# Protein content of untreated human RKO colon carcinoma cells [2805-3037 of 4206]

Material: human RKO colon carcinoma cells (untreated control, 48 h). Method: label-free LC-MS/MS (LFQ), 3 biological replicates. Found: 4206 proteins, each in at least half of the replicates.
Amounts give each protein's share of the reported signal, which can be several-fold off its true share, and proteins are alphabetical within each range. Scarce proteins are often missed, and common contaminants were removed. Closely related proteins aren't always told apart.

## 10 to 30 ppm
ABCB7
ADAM10
ALCAM
AP1S1
ARIH2
ARRB2
ASB6
ASCC3
ATP6AP2
ATP6V0A1
BACC1
BCL10
BCL2L1
BCS1L
BIRC2
BMI1
BRD2
BROX
C8orf33
CASP7
CC2D1B
CCDC137
CCDC50
CCNA2
CCNH
CCS
CCZ1/CCZ1B
CD320
CD55
CDC27
CDK7
CHAF1B
CHD1L
CHLSN
CKAP2
CLCC1
CLPTM1
CLU
CMTR1
CNPY3
COA6
COMMD8
COPS9
CPPED1
CRADD
CSNK1A1/CSNK1A1L
CTU2
CWC15
DCXR
DDB2
DEF6
DNAJB12
DNAJC13
DOCK7
DPM3
DVL2
EARS2
EIF2D
EIF4EBP1
ELL
ELMO2
EPS15
ERVK3-1
EXOC4
EXOSC9
FTO
GABARAP/GABARAPL1
GBA1
GHITM
GID8
GIT1
GLA
GLMN
GMPPA
GNA13
GOSR2
GPAT3
GPATCH8
GTPBP10
HAUS8
HDDC2
HOOK3
HPCAL1/HPCA
IFI30
IFITM2
INPP1
IRF2BP1
ITGAV
JAG1
KGD4
KIAA1143
KIF21A
KLC3
KPNA1
LGMN
LIMD1
LSG1
LTN1
LYRM7
MAEA
MAN2B1
MAP2K4
MCRIP2
MDK
MEAK7
MED20
MED27
MGME1
MICU2
MINPP1
MNAT1
MOB4
MOCS2
MPG
MPHOSPH8
MRE11
MRFAP1
MRPL16
MRPL47
MRPS5
MTA1
NAA20
NCSTN
NDE1
NDRG3
NDUFB3
NDUFB5
NDUFS8
NDUFV3
NMD3
NOA1
NOTCH1
NSA2
NUSAP1
ORC6
OS9
PARD3
PDCD2
PDXP
PHF6
PI4K2A
PIP5K1A
PLK1
POGLUT2
POGLUT3
POGZ
POLB
POLD2
POLR1G
POLR2D
POLR2I
POLR3A
POM121C/POM121
POMK
POP7
POU2F1
PPHLN1
PPP1R2/PPP1R2B
PPP1R9B
PPP4R3A
PPWD1
PREPL
PRKAB1
PRPF38A
PTPRF
PTRH1
RALA
RBM12B
RBM27
RBM34
RETREG3
RNF25
ROMO1
SARM1
SDAD1
SEC24A
SEH1L
SLC1A4
SLC7A1
SMC6
SMN1
SMTN
SNX27
SPATS2
SPCS1
SPCS3
SRCAP
SRXN1
SSR1
STAT5B
STK3
STK39
STX5
SUMF2
SUN1
SURF6
SYNGR2
TACC1
TAF6
TDP2
TESC
TIMM10
TIMM23/TIMM23B
TMCO1
TMED5
TMEM263
TMUB1
TMX2
TOX4
TRAFD1
TRIM26
TRIM32
TRMT11
TRRAP
TRUB1
TTC19
TYMP
UBE2T
UBR2
UBR7
UBXN6
ULBP3
URB1
VAMP7
VIRMA
VPS33A
WDR33
WDR55
WDR82
XPO7
YTHDC1
ZC3H18
ZC3H4